**Mus musculus Mmtag2 (Multiple myeloma tumor-associated protein 2 homolog)**

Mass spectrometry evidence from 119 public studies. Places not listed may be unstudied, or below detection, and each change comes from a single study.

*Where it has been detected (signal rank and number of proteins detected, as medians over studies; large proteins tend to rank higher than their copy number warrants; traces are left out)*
- immortalized macrophages [no. 1800 of 4900 (1 study)]
- spinal cord macrophages [no. 2500 of 8400 (1 study)]
- skin fibroblasts [no. 2100 of 5400 (1 study)]
- J774A.1 cells [no. 2300 of 5900 (1 study)]
- pancreatic cancer cells [no. 2600 of 7100 (1 study)]
- lung adenocarcinoma cells [no. 2300 of 5500 (1 study)]
- CD4+ T cells [no. 2700 of 7100 (6 studies, 1700 to 4200)]
- naive CD4+ T cells [no. 2100 of 4200 (2 studies, 1700 to 2500)]
- RAW264.7 cells [no. 2600 of 6200 (1 study)]
- pancreatic cancer organoids [no. 2400 of 5100 (1 study)]
- calvaria [no. 2300 of 4600 (1 study)]
- Neuro-2a cells [no. 2900 of 6900 (3 studies, 2000 to 4200)]
- microglia [no. 3000 of 7200 (4 studies, 1200 to 5300)]
- activated CD4+ T cells [no. 2400 of 4600 (2 studies, 2200 to 2600)]
- naive CD8+ T cells [no. 2400 of 4700 (2 studies, 2000 to 2900)]
- CD8+ T cells [no. 2900 of 6800 (7 studies, 1800 to 4500)]
- BMA3.1A7 cells [no. 2700 of 5500 (1 study)]
- B cells [no. 2800 of 6000 (3 studies, 2000 to 3400)]
- posterior presomitic mesoderm [no. 3200 of 7400 (1 study)]
- immortalized bone marrow-derived macrophages [no. 2800 of 5700 (2 studies, 2800 to 2900)]
- marginal zone B cells [no. 2600 of 4900 (1 study)]
- splenic marginal zone B cells [no. 2600 of 4900 (1 study)]
- thymus [no. 3400 of 8000 (1 study)]
- somites [no. 3300 of 7500 (1 study)]
- E0771 cells [no. 3000 of 6000 (1 study)]
- anterior presomitic mesoderm [no. 3300 of 7500 (1 study)]
- mIMCD-3 cells [no. 2800 of 5100 (2 studies, 2400 to 3200)]
- MIN6 cells [no. 3700 of 8300 (1 study)]
- mast cells [no. 3300 of 6600 (1 study)]
- CLU177 cells [no. 2600 of 4100 (1 study)]
- spleen B cells [no. 3100 of 5900 (2 studies, 3000 to 3200)]
- B16-F10 cells [no. 3500 of 7400 (1 study)]
- retina [no. 3200 of 5800 (3 studies, 1700 to 4100)]
- Th2 cells [no. 3600 of 7200 (2 studies, 2200 to 4900)]
- peritoneal macrophages [no. 3500 of 6800 (1 study)]
- MEF cells [no. 3000 of 5100 (1 study)]
- testis [no. 3600 of 7200 (1 study)]
- activated B cells [no. 3800 of 7800 (2 studies, 2800 to 4900)]
- hepatoma cells [no. 4200 of 8600 (1 study)]
- T cells [no. 3800 of 6800 (2 studies, 3600 to 3900)]
- ovary [no. 4100 of 7900 (1 study)]
- head [no. 3600 of 5800 (1 study)]
- splenic red pulp macrophages [no. 3800 of 6400 (1 study)]
- NIH-3T3 cells [no. 3600 of 5700 (1 study)]
- embryonic fibroblasts [no. 3900 of 6500 (7 studies, 2200 to 5600)]
- LM3 cells [no. 3700 of 5800 (1 study)]
- lymph node T cells [no. 4100 of 7000 (1 study)]
- femur [no. 3900 of 6200 (1 study)]
- embryonic stem cells [no. 4100 of 6800 (7 studies, 1600 to 4700)]
- embryo [no. 3800 of 5700 (1 study)]
- glomerulus [no. 4300 of 7200 (2 studies, 3700 to 4900)]
- kidney glomerulus [no. 4800 of 8800 (1 study)]
- primary myoblasts [no. 4000 of 6000 (1 study)]
- CGR8 cells [no. 4000 of 6000 (1 study)]
- IMG microglial cells [no. 4800 of 8100 (1 study)]
- colon epithelial cells [no. 4500 of 7300 (2 studies, 4300 to 4800)]
- cardiac outflow tract [no. 4200 of 6200 (1 study)]
- colon epithelium (Mus musculus with Citrobacter rodentium) [no. 4200 of 6300 (1 study)]
- liver [no. 4300 of 6600 (3 studies, 2100 to 4600)]
- blood progenitor cells [no. 4900 of 8300 (1 study)]
- embryo head [no. 4600 of 7400 (1 study)]
- spleen [no. 4900 of 8100 (5 studies, 2900 to 5600)]
- hippocampus [no. 5000 of 8400 (1 study)]
- cytotoxic T cells [no. 4500 of 6600 (1 study)]
- brain [no. 5300 of 8400 (2 studies)]
- lung [no. 5800 of 9700 (1 study)]
- cultured microglia [no. 4900 of 7000 (1 study)]
- glomeruli [no. 5800 of 9700 (1 study)]
- spinal cord stem cell cultures [no. 5300 of 7700 (1 study)]
- Hepa 1-6 cells [no. 5300 of 7800 (1 study)]
- cortical neurons [no. 5900 of 8600 (1 study)]

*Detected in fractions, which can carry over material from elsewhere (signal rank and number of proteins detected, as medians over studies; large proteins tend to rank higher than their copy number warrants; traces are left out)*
- embryonic stem cells, chromatin [no. 1200 of 6100 (2 studies, 940 to 1400)]
- embryonic stem cells, nucleus [no. 1700 of 6700 (1 study)]

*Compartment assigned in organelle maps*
- nucleus [liver]

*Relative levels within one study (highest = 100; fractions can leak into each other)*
- microglia 100, cultured microglia 9, BV-2 cells 6
- fractions of neural stem cells: nucleus 100, whole 49, cytosol 46

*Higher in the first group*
- cytoplasmic fraction of bone marrow cells from INR leukemic mice co-cultured with bone marrow endothelial cells | Compound 27 Elovl1 inhibitor (5 days) vs vehicle | 1.5-fold (n=3)
- mouse E14Tg2a embryonic stem cells | CHIR99021 only (PD0325901 withdrawn) for 1 day vs 2iL | 1.5-fold (n=3)
- mouse embryonic stem cell-derived gastruloids | 96 h vs 0 h | 1.6-fold (n=3)
- mouse embryonic stem cell-derived gastruloids | 120 h vs 0 h | 1.8-fold (n=3)
- immortalized adult-derived mouse microglial (IMG) cells | LPS (24 h) vs untreated, in wild type cells | 1.6-fold (n=3)
- intestinal epithelial cells isolated from the colon of mice | wild-type Citrobacter rodentium infection vs uninfected | 1.6-fold (n=2)
- lung of adult C57BL/6J mice | bleomycin (21 days) vs PBS, in wild type | 1.6-fold (n=3)
- back skin of adult mice | anti-IL-17RA antibody vs vehicle gel, both with imiquimod | 1.5-fold (n=6)
- sorted male germ cells from mouse testis | early pachytene vs zygotene spermatocytes | 1.5-fold (n=3)

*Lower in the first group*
- splenic CD23+ B cells from mice, purified and stimulated in vitro | TLR9 ligand added vs none, in wild-type B cells stimulated with anti-IgM and anti-CD40 | 2.2-fold (n=4)
- splenic CD23+ B cells from mice, purified and stimulated in vitro | TLR9 ligand added vs none, in Rock1 knockout B cells stimulated with anti-IgM and anti-CD40 | 2.4-fold (n=4)
- CD8+ T cells from wild-type mice | CD3/CD28 stimulation for 48 h vs not stimulated, Foxk1 knockout | 1.6-fold (n=4)
- mouse EPP2 pancreatic cancer cells with doxycycline-induced Cas9 | Ctu1 knockout vs control, both with 50 nM rapamycin | 1.6-fold (n=5)
- kidney of C57BL/6J mice | 4 weeks vs 1 week of age | 1.9-fold (n=10)
- lung of adult C57BL/6J mice | Adh5 knockout vs wild type, both bleomycin-treated | 1.3-fold (n=3)
- primary hepatocytes isolated from liver of adult male C57BL/6NTac mice and 2D-cultured vs liver of adult male C57BL/6NTac mice | 24 h 2D culture of primary hepatocytes vs whole liver | 3.6-fold (n=8)
- mouse RAW264.7 macrophage cell line | IFN-γ and LPS (24 h) vs untreated | 2.6-fold (n=3, technical repeats)
- sorted male germ cells from mouse testis | early diplotene vs late pachytene spermatocytes | quantified only in Late pachytene (n=3)

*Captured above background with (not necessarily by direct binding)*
- streptavidin pull-downs of BirA*-fusion proximity labeling in mouse embryonic fibroblasts (MEFs) | BirA*-Roquin-1 pull-down vs BirA* alone | 5.4-fold (n=4)
- pull-downs with avidin beads from mouse liver lysate | RACK2 pull-down vs beads without RACK2, both with 10 uM KIKIC peptide | 3-fold (n=2)
- streptavidin pull-downs from mouse N2a cells stably expressing myc-APEX2-CCNF | APEX2-CCNF biotinylation with biotin-phenol vs without biotin-phenol | 3.4-fold (n=3)
- streptavidin pull-downs of TurboID-biotinylated proteins from mouse N2a neuroblastoma cells stably expressing TurboID, labelled with 50 µM biotin for 30 min | BIN1 isoform 1-TurboID vs cytosolic TurboID proximity labeling | 2.5-fold (n=3)

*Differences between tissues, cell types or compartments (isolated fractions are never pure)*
- mouse neural stem cells | nucleus vs whole cell input | 2-fold higher (n=4)
- mouse neural stem cells | nucleus vs cytosol | 2-fold higher (n=4)

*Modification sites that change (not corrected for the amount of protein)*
- S217 phosphorylation (Q99LX5): ULK1/ULK2 double knockout mouse embryonic fibroblasts | HBSS starvation (1 h) vs fed DMEM, in ULK1-re-expressing cells | 1.7-fold lower (n=5)
- S219 phosphorylation (Q99LX5): quiescent primary lung fibroblasts from mice, grown to confluence in culture | 32 °C vs 37 °C, both in 350 mOsm/l medium | 1.9-fold lower (n=2)
- S242 phosphorylation (Q99LX5): hippocampus of adult male C57BL/6N mice | pilocarpine-induced status epilepticus vs mock treatment, both 4 h after, diazepam given to both | 1.7-fold higher (n=4)